Putative metallo-beta-lactamase superfamily hydrolase (BT_0822), Bacteroides thetaiotaomicron

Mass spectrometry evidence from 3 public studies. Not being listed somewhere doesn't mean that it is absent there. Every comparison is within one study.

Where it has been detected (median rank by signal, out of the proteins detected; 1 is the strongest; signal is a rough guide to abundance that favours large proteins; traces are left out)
cultured cells (Bacteroides thetaiotaomicron with Agathobacter rectalis)  no. 1100 of 2000 (1 study)
cultured cells  no. 1200 of 2000 (3 studies, 1000 to 1300)

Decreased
rokA (glucokinase) deletion vs wild type, in whole cells of Bacteroides thetaiotaomicron VPI-5482: 2.1x (n=5)
rokA deletion in ppGpp0 background vs ppGpp0 alone, in whole cells of Bacteroides thetaiotaomicron VPI-5482: 1.8x (n=6)